# hemX – Protein HemX, Escherichia coli

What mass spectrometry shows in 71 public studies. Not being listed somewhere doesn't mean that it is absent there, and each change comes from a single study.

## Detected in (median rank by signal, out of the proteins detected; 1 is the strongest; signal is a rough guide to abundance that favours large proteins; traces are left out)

- cultured cells (Escherichia coli with Piromyces finnis)	#360 of 1600 (1 study)
- adhered cells	#310 of 1000 (1 study)
- cultured cells (Escherichia coli with Escherichia virus T7)	#520 of 2700 (1 study)
- biofilm	#480 of 2100 (2 studies, 390 to 570)
- cultured cells	#520 of 1700 (57 studies, middle half 430 to 600)
- cultured cells (Escherichia coli with Escherichia phage hildybeyeler)	#640 of 2400 (1 study)
- cultured cells (Escherichia coli with Eggerthella lenta)	#840 of 1300 (1 study)

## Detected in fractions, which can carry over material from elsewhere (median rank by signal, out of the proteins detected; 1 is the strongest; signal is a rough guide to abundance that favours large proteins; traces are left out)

- cultured cells, Tris/Triton X-100-soluble fraction	#44 of 820 (1 study)
- cultured cells, Tris/SDS-soluble fraction	#47 of 650 (1 study)
- cultured cells, membrane vesicles, gradient fraction 5	#170 of 2000 (1 study)
- cultured cells, membranes	#160 of 1600 (2 studies, 100 to 220)
- cultured cells, outer membrane	#82 of 400 (1 study)
- cultured cells, membrane vesicles, gradient fraction 4	#210 of 2000 (1 study)
- cultured cells, insoluble fraction	#210 of 2000 (2 studies, 200 to 220)
- cultured cells, membrane vesicles, gradient fraction 6	#230 of 2000 (1 study)
- cultured cells, 50S ribosomal particles	#160 of 860 (1 study)
- cultured cells, 40S particles	#190 of 1000 (1 study)
- cultured cells, membrane vesicles, gradient fraction 7	#320 of 2000 (1 study)
- cultured cells, 20S particles	#270 of 1100 (1 study)
- cultured cells, membrane vesicles, gradient fraction 3	#330 of 1600 (1 study)
- cultured cells, 30S ribosomal particles	#290 of 1000 (1 study)
- cultured cells, membrane vesicles, gradient fraction 8	#500 of 2000 (1 study)
- cultured cells, protein aggregates	#710 of 2400 (1 study)

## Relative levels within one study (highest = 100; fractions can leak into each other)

- fractions of cultured cells: membrane vesicles, gradient fraction 5 100, membrane vesicles, gradient fraction 4 93, membranes 84, membrane vesicles, gradient fraction 6 73, down to membrane vesicles 32
- fractions of cultured cells: Tris/Triton X-100-soluble fraction 100, Tris/SDS-soluble fraction 79, Tris-soluble fraction 1

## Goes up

- EPEC-0 infection (2 h) vs uninfected — human SNU-C5 colorectal cancer cells — 4.8x (n=2)
- EPEC-1 infection (2 h) vs uninfected — human SNU-C5 colorectal cancer cells — 20x (n=2)
- EPEC-2 infection (2 h) vs uninfected — human SNU-C5 colorectal cancer cells — 15x (n=2)
- EPEC-1 TirAA infection (2 h) vs uninfected — human SNU-C5 colorectal cancer cells — 22x (n=2)

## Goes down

- lon E240K suppressor vs rnpA49 parent, both at 40 C — Escherichia coli K-12 MG1655 cultures — 1.4x (n=2)

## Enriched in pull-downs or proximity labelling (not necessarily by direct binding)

- PpiD-SPA pull-down vs control pull-down — anti-FLAG pull-downs of peptidisc-reconstituted membrane proteome from Escherichia coli K-12 cells — 7x (n=6)
- SecY-SPA pull-down vs control pull-down — anti-FLAG pull-downs of peptidisc-reconstituted membrane proteome from Escherichia coli K-12 cells — 6.8x (n=3)
- DXPS pull-down vs blank control — pull-downs from Escherichia coli MG1655 lysate with His-tag immobilized DXPS — 3.5x (n=3, technical repeats)
- DXPS-ABP 1 adduct pull-down vs biotin control — pull-downs from Escherichia coli MG1655 lysate with immobilized DXPS-ABP 1 adducts — 2.4x (n=3, technical repeats)

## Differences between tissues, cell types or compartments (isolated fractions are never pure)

- Tris/Triton X-100-soluble fraction vs Tris-soluble fraction — Escherichia coli K-12 MG1655 cells grown in LB to early stationary phase — 1600x higher (n=3)
- Tris/SDS-soluble fraction vs Tris-soluble fraction — Escherichia coli K-12 MG1655 cells grown in LB to early stationary phase — 780x higher (n=3)